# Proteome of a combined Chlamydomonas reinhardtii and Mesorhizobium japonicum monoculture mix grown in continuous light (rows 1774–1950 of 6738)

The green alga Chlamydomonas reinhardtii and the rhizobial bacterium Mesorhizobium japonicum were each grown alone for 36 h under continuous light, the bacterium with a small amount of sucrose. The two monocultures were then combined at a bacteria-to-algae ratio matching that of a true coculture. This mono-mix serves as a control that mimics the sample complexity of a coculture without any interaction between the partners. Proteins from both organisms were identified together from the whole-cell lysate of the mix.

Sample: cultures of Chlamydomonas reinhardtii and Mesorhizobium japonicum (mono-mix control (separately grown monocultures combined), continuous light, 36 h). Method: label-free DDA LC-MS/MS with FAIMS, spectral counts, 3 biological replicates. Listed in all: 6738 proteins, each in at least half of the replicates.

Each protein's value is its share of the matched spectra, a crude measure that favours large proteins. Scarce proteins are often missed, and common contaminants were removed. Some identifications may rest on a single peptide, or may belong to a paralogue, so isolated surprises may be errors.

Gene or accession,Description,Matched species,Amount (ppm)
CHLRE_06g279850v5,NAD(P)-binding domain-containing protein,Chlamydomonas reinhardtii,150
CHLRE_02g080900v5,glutaredoxin-dependent peroxiredoxin,Chlamydomonas reinhardtii,150
CHLRE_03g174500v5,Homeobox domain-containing protein,Chlamydomonas reinhardtii,150
CHLRE_02g118950v5,Small ribosomal subunit protein uS17c,Chlamydomonas reinhardtii,150
CHLRE_01g029650v5,Vacuolar protein sorting-associated protein 35,Chlamydomonas reinhardtii,150
CHLRE_12g494450v5,"30S ribosomal protein S16, chloroplastic",Chlamydomonas reinhardtii,150
CHLRE_06g260850v5,Uncharacterized protein,Chlamydomonas reinhardtii,150
CHLRE_04g225400v5,Uncharacterized protein,Chlamydomonas reinhardtii,150
CHLRE_03g200650v5,Chitinase domain-containing protein 1,Chlamydomonas reinhardtii,150
WP_010911713.1,3-hydroxybutyryl-CoA dehydrogenase,Mesorhizobium japonicum,150
glmU,Bifunctional protein GlmU,Mesorhizobium japonicum,150
WP_010909448.1,glutathione-disulfide reductase,Mesorhizobium japonicum,150
CHLRE_12g549852v5,Uncharacterized protein,Chlamydomonas reinhardtii,150
CHLRE_17g708300v5,PCI domain-containing protein,Chlamydomonas reinhardtii,150
WP_080511915.1,M17 family metallopeptidase,Mesorhizobium japonicum,150
CHLRE_12g501200v5,SKP1-like protein,Chlamydomonas reinhardtii,150
WP_010911791.1,M20 family metallopeptidase,Mesorhizobium japonicum,150
CHLRE_17g717100v5,Protein kinase domain-containing protein,Chlamydomonas reinhardtii,150
CHLRE_09g388850v5,Calcium-transporting ATPase,Chlamydomonas reinhardtii,150
dapE,Succinyl-diaminopimelate desuccinylase,Mesorhizobium japonicum,150
accA,Acetyl-coenzyme A carboxylase carboxyl transferase subunit alpha,Mesorhizobium japonicum,150
CHLRE_01g033832v5,DEAD box RNA helicase,Chlamydomonas reinhardtii,150
CHLRE_05g234300v5,PCI domain-containing protein,Chlamydomonas reinhardtii,150
CHLRE_06g308450v5,Uncharacterized protein,Chlamydomonas reinhardtii,150
CHLRE_08g377200v5,Uncharacterized protein,Chlamydomonas reinhardtii,150
CHLRE_03g145967v5,tRNA-binding domain-containing protein,Chlamydomonas reinhardtii,150
CHLRE_11g467755v5,NAD(P)-binding domain-containing protein,Chlamydomonas reinhardtii,150
CHLRE_07g324050v5,Cullin family profile domain-containing protein,Chlamydomonas reinhardtii,150
CHLRE_03g171100v5,Uncharacterized protein,Chlamydomonas reinhardtii,150
CHLRE_12g551800v5,Nudix hydrolase domain-containing protein,Chlamydomonas reinhardtii,150
CHLRE_16g655150v5,Uncharacterized protein,Chlamydomonas reinhardtii,150
CHLRE_16g679900v5,Uncharacterized protein,Chlamydomonas reinhardtii,150
CHLRE_17g726200v5,Uncharacterized protein,Chlamydomonas reinhardtii,150
WP_010915171.1,ACP S-malonyltransferase,Mesorhizobium japonicum,150
rpmC,Large ribosomal subunit protein uL29,Mesorhizobium japonicum,150
WP_044549762.1,hypothetical protein,Mesorhizobium japonicum,150
CHLRE_16g652550v5,KOW domain-containing protein,Chlamydomonas reinhardtii,150
CHLRE_12g553678v5,Uncharacterized protein,Chlamydomonas reinhardtii,150
bamD,Outer membrane protein assembly factor BamD,Mesorhizobium japonicum,150
CHLRE_02g117250v5,Glycoside hydrolase family 42 N-terminal domain-containing protein,Chlamydomonas reinhardtii,150
rpmA,Large ribosomal subunit protein bL27,Mesorhizobium japonicum,150
CHLRE_06g290100v5,Syntaxin 6,Chlamydomonas reinhardtii,150
CHLRE_12g524300v5,Uncharacterized protein,Chlamydomonas reinhardtii,150
WP_010915640.1,enoyl-CoA hydratase,Mesorhizobium japonicum,150
CHLRE_06g303300v5,Peptidyl-prolyl cis-trans isomerase CYP38-like PsbQ-like domain-containing protein,Chlamydomonas reinhardtii,150
CHLRE_18g749247v5,TOG domain-containing protein,Chlamydomonas reinhardtii,150
CHLRE_17g739550v5,Uncharacterized protein,Chlamydomonas reinhardtii,150
CHLRE_08g372000v5,Uncharacterized protein,Chlamydomonas reinhardtii,150
CHLRE_17g724350v5,Proteasome subunit alpha type,Chlamydomonas reinhardtii,150
CHLRE_01g003376v5,DnaJ homolog subfamily C member 2,Chlamydomonas reinhardtii,150
CHLRE_06g283400v5,Sucrose phosphatase-like domain-containing protein,Chlamydomonas reinhardtii,150
WP_044547561.1,PAS domain-containing sensor histidine kinase,Mesorhizobium japonicum,150
CHLRE_06g280650v5,Uncharacterized protein,Chlamydomonas reinhardtii,150
CHLRE_16g685200v5,RRM domain-containing protein,Chlamydomonas reinhardtii,150
CHLRE_12g534600v5,Uncharacterized protein,Chlamydomonas reinhardtii,150
CHLRE_03g145867v5,Uncharacterized protein,Chlamydomonas reinhardtii,150
CHLRE_05g244800v5,NADH:ubiquinone oxidoreductase intermediate-associated protein 30 domain-containing protein,Chlamydomonas reinhardtii,150
WP_010916037.1,MucR family transcriptional regulator,Mesorhizobium japonicum,150
CHLRE_05g235550v5,Uncharacterized protein,Chlamydomonas reinhardtii,150
CHLRE_02g094250v5,Mitochondrial carrier protein,Chlamydomonas reinhardtii,150
CHLRE_16g662800v5,Uncharacterized protein,Chlamydomonas reinhardtii,150
WP_044550080.1,cyclopropane-fatty-acyl-phospholipid synthase family protein,Mesorhizobium japonicum,150
recA,Protein RecA,Mesorhizobium japonicum,150
CHLRE_16g675958v5,Transmembrane 9 superfamily member,Chlamydomonas reinhardtii,150
WP_010915835.1,P-type conjugative transfer protein VirB9,Mesorhizobium japonicum,150
WP_010910382.1,sugar ABC transporter substrate-binding protein,Mesorhizobium japonicum,150
CHLRE_11g467527v5,sterol 22-desaturase,Chlamydomonas reinhardtii,150
CHLRE_07g339250v5,WH1 domain-containing protein,Chlamydomonas reinhardtii,150
CHLRE_03g160200v5,procollagen-proline 4-dioxygenase,Chlamydomonas reinhardtii,150
IFT81,Intraflagellar transport protein 81,Chlamydomonas reinhardtii,150
CHLRE_10g428678v5,tRNA uridine 5-carboxymethylaminomethyl modification enzyme C-terminal subdomain domain-containing protein,Chlamydomonas reinhardtii,150
CHLRE_03g174050v5,"ABC transporter, multidrug resistance associated protein",Chlamydomonas reinhardtii,150
CHLRE_12g530850v5,Uncharacterized protein,Chlamydomonas reinhardtii,150
CHLRE_12g537250v5,Plastocyanin-like domain-containing protein,Chlamydomonas reinhardtii,150
CHLRE_02g074150v5,histidine kinase,Chlamydomonas reinhardtii,150
CHLRE_16g647500v5,Peptidase M16 C-terminal domain-containing protein,Chlamydomonas reinhardtii,150
CHLRE_07g326450v5,PX domain-containing protein,Chlamydomonas reinhardtii,150
CHLRE_10g463200v5,Uncharacterized protein,Chlamydomonas reinhardtii,150
CHLRE_13g580700v5,Peptidase M20 dimerisation domain-containing protein,Chlamydomonas reinhardtii,150
CHLRE_09g397549v5,GBF-interacting protein 1 N-terminal domain-containing protein,Chlamydomonas reinhardtii,150
CHLRE_06g262300v5,PPIase cyclophilin-type domain-containing protein,Chlamydomonas reinhardtii,150
CHLRE_11g468359v5,Pherophorin domain-containing protein,Chlamydomonas reinhardtii,150
CHLRE_09g393765v5,LysM domain-containing protein,Chlamydomonas reinhardtii,150
CHLRE_01g034451v5,UBX domain-containing protein,Chlamydomonas reinhardtii,150
CHLRE_12g487100v5,methionine--tRNA ligase,Chlamydomonas reinhardtii,150
CHLRE_13g587000v5,Uncharacterized protein,Chlamydomonas reinhardtii,150
CHLRE_13g562501v5,"Selenide, water dikinase",Chlamydomonas reinhardtii,150
CHLRE_16g672300v5,HMG box domain-containing protein,Chlamydomonas reinhardtii,150
CHLRE_14g619550v5,Proteasome subunit alpha type-3,Chlamydomonas reinhardtii,150
CHLRE_03g199423v5,"Dihydroorotate dehydrogenase (quinone), mitochondrial",Chlamydomonas reinhardtii,150
gshB,Glutathione synthetase,Mesorhizobium japonicum,150
CHLRE_17g708750v5,Uncharacterized protein,Chlamydomonas reinhardtii,150
CHLRE_03g144707v5,"phosphoglucomutase (alpha-D-glucose-1,6-bisphosphate-dependent)",Chlamydomonas reinhardtii,150
CHLRE_06g278154v5,Non-canonical E2 ubiquitin-conjugating enzyme C-terminal domain-containing protein,Chlamydomonas reinhardtii,150
CHLRE_07g348500v5,S1 motif domain-containing protein,Chlamydomonas reinhardtii,150
CHLRE_03g151700v5,Saposin B-type domain-containing protein,Chlamydomonas reinhardtii,150
CHLRE_01g011500v5,MPN domain-containing protein,Chlamydomonas reinhardtii,150
CHLRE_06g264750v5,Histone H2A,Chlamydomonas reinhardtii,150
CHLRE_12g500400v5,Uncharacterized protein,Chlamydomonas reinhardtii,150
CHLRE_05g234100v5,Cytochrome P450,Chlamydomonas reinhardtii,150
CHLRE_01g034380v5,RanBP2-type domain-containing protein,Chlamydomonas reinhardtii,150
CHLRE_12g517100v5,Chalcone-flavonone isomerase family protein,Chlamydomonas reinhardtii,150
WP_010911664.1,"L,D-transpeptidase family protein",Mesorhizobium japonicum,150
WP_010911342.1,NADH dehydrogenase,Mesorhizobium japonicum,150
rplV,Large ribosomal subunit protein uL22,Mesorhizobium japonicum,150
CHLRE_08g362550v5,Uncharacterized protein,Chlamydomonas reinhardtii,150
CHLRE_09g416800v5,Uncharacterized protein,Chlamydomonas reinhardtii,150
CHLRE_01g022500v5,Uncharacterized protein,Chlamydomonas reinhardtii,150
CHLRE_06g265100v5,ABC transporter domain-containing protein,Chlamydomonas reinhardtii,150
ade,Adenine deaminase,Mesorhizobium japonicum,150
CHLRE_16g684350v5,Uncharacterized protein,Chlamydomonas reinhardtii,150
CHLRE_02g095077v5,CBS domain-containing protein,Chlamydomonas reinhardtii,150
CHLRE_12g508850v5,Uncharacterized protein,Chlamydomonas reinhardtii,150
infA,Translation initiation factor IF-1,Mesorhizobium japonicum,150
purC2,Putative phosphoribosylaminoimidazole-succinocarboxamide synthase 2,Mesorhizobium japonicum,150
WP_010912631.1,MucR family transcriptional regulator,Mesorhizobium japonicum,150
CHLRE_10g464100v5,Protein kinase domain-containing protein,Chlamydomonas reinhardtii,150
CHLRE_03g191850v5,Ketoreductase domain-containing protein,Chlamydomonas reinhardtii,150
CHLRE_09g391949v5,Splicing factor U2af large subunit,Chlamydomonas reinhardtii,150
CHLRE_08g384000v5,Cytochrome P450,Chlamydomonas reinhardtii,150
CHLRE_12g558700v5,Nucleoside diphosphate kinase,Chlamydomonas reinhardtii,150
CHLRE_01g025250v5,riboflavin kinase,Chlamydomonas reinhardtii,150
CHLRE_10g444800v5,Uncharacterized protein,Chlamydomonas reinhardtii,150
CHLRE_03g199300v5,Activator of Hsp90 ATPase AHSA1-like N-terminal domain-containing protein,Chlamydomonas reinhardtii,150
CHLRE_02g084650v5,Importin N-terminal domain-containing protein,Chlamydomonas reinhardtii,150
glmM,Phosphoglucosamine mutase,Mesorhizobium japonicum,150
WP_010911248.1,acyl-CoA dehydrogenase,Mesorhizobium japonicum,150
WP_010912181.1,RsmB/NOP family class I SAM-dependent RNA methyltransferase,Mesorhizobium japonicum,150
WP_010911204.1,Gfo/Idh/MocA family oxidoreductase,Mesorhizobium japonicum,150
CHLRE_07g328400v5,RNA binding protein,Chlamydomonas reinhardtii,150
CHLRE_07g344350v5,signal peptidase I,Chlamydomonas reinhardtii,150
CHLRE_03g164600v5,Plasma membrane ATPase,Chlamydomonas reinhardtii,150
WP_010912366.1,ABC transporter ATP-binding protein,Mesorhizobium japonicum,150
CHLRE_17g722150v5,3-ketoacyl-CoA synthase,Chlamydomonas reinhardtii,150
CHLRE_01g047700v5,peptidylprolyl isomerase,Chlamydomonas reinhardtii,150
CHLRE_06g278148v5,2-hydroxy-3-oxopropionate reductase,Chlamydomonas reinhardtii,150
CHLRE_09g391097v5,Large ribosomal subunit protein eL24-related N-terminal domain-containing protein,Chlamydomonas reinhardtii,150
CHLRE_13g587050v5,Eukaryotic release factor 1,Chlamydomonas reinhardtii,150
CHLRE_06g283500v5,Uncharacterized protein,Chlamydomonas reinhardtii,150
CHLRE_07g330100v5,dolichyl-diphosphooligosaccharide--protein glycotransferase,Chlamydomonas reinhardtii,150
WP_010915964.1,relaxase/mobilization nuclease domain-containing protein,Mesorhizobium japonicum,150
CHLRE_13g569200v5,Signal recognition particle 54 kDa protein,Chlamydomonas reinhardtii,150
CHLRE_12g515600v5,Uncharacterized protein,Chlamydomonas reinhardtii,150
CHLRE_16g665800v5,"Starch synthase, chloroplastic/amyloplastic",Chlamydomonas reinhardtii,150
CHLRE_12g548900v5,Uncharacterized protein,Chlamydomonas reinhardtii,150
gloB,Hydroxyacylglutathione hydrolase,Mesorhizobium japonicum,150
CHLRE_10g438950v5,Uncharacterized protein,Chlamydomonas reinhardtii,150
CHLRE_03g207400v5,VWFA domain-containing protein,Chlamydomonas reinhardtii,150
CHLRE_02g085950v5,Uncharacterized protein,Chlamydomonas reinhardtii,150
CHLRE_06g310000v5,Clathrin/coatomer adaptor adaptin-like N-terminal domain-containing protein,Chlamydomonas reinhardtii,150
CHLRE_16g657800v5,Carotenoid oxygenase,Chlamydomonas reinhardtii,150
CHLRE_06g281050v5,Uncharacterized protein,Chlamydomonas reinhardtii,150
CHLRE_06g298600v5,MYND-type domain-containing protein,Chlamydomonas reinhardtii,150
CHLRE_13g589870v5,Calcineurin-like phosphoesterase domain-containing protein,Chlamydomonas reinhardtii,150
WP_010910601.1,hypothetical protein,Mesorhizobium japonicum,150
CHLRE_17g711650v5,CS domain-containing protein,Chlamydomonas reinhardtii,150
WP_010914405.1,SDR family NAD(P)-dependent oxidoreductase,Mesorhizobium japonicum,150
CHLRE_12g490850v5,Importin N-terminal domain-containing protein,Chlamydomonas reinhardtii,150
CHLRE_12g527000v5,Uncharacterized protein,Chlamydomonas reinhardtii,150
CHLRE_10g466250v5,Small-subunit processome Utp21 domain-containing protein,Chlamydomonas reinhardtii,150
CHLRE_16g653300v5,BZIP domain-containing protein,Chlamydomonas reinhardtii,140
CHLRE_08g372550v5,cyclin-dependent kinase,Chlamydomonas reinhardtii,140
CHLRE_10g445050v5,RCK C-terminal domain-containing protein,Chlamydomonas reinhardtii,140
CHLRE_11g467795v5,P-type Cu(+) transporter,Chlamydomonas reinhardtii,140
CHLRE_06g295400v5,Mitochondrial carrier protein,Chlamydomonas reinhardtii,140
CHLRE_10g461350v5,Uncharacterized protein,Chlamydomonas reinhardtii,140
CHLRE_03g151000v5,Uncharacterized protein,Chlamydomonas reinhardtii,140
CHLRE_08g375900v5,Eukaryotic translation initiation factor 2A,Chlamydomonas reinhardtii,140
CHLRE_02g088850v5,"6,7-dimethyl-8-ribityllumazine synthase",Chlamydomonas reinhardtii,140
CHLRE_13g577950v5,Charged multivesicular body protein 5,Chlamydomonas reinhardtii,140
CHLRE_03g162150v5,Uncharacterized protein,Chlamydomonas reinhardtii,140
CHLRE_03g167250v5,Uncharacterized protein,Chlamydomonas reinhardtii,140
CHLRE_06g268800v5,Uncharacterized protein,Chlamydomonas reinhardtii,140
CHLRE_03g197000v5,Ribosome production factor 2 homolog,Chlamydomonas reinhardtii,140
CHLRE_07g347250v5,Uncharacterized protein,Chlamydomonas reinhardtii,140
CHLRE_02g075900v5,Uncharacterized protein,Chlamydomonas reinhardtii,140
thyA,Thymidylate synthase,Mesorhizobium japonicum,140